dhdh Trans-1,2-dihydrobenzene-1,2-diol dehydrogenase in Danio rerio

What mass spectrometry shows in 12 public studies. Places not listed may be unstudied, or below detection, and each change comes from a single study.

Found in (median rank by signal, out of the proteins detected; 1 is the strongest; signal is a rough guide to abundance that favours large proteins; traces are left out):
liver	rank 620 of 5200 (1 study)
retina	rank 360 of 1300 (1 study)
ventricle	rank 710 of 5000 (1 study)
sperm	rank 740 of 4700 (1 study)
atrium	rank 850 of 5300 (1 study)
larva	rank 510 of 960 (1 study)
gastrointestinal tract	rank 720 of 1700 (1 study)
heart atrium	rank 510 of 830 (1 study)
embryo	rank 2100 of 5700 (2 studies, 1200 to 2900)
larval trunk	rank 2400 of 5700 (1 study)
PAC2 cells	rank 2800 of 6400 (1 study)

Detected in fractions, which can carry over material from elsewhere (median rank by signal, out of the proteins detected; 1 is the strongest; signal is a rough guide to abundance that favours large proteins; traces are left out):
lens, nucleus	rank 250 of 1500 (1 study)
lens, cortex	rank 290 of 1600 (1 study)

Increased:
day 28 (late stationary phase) vs day 4 (early exponential phase), in zebrafish PAC2 embryonic cell line cultured cells: 1.7x (n=3)
day 18 (early stationary phase) vs day 7 (mid-exponential phase), in zebrafish PAC2 embryonic cell line cultured cells: 1.8x (n=3)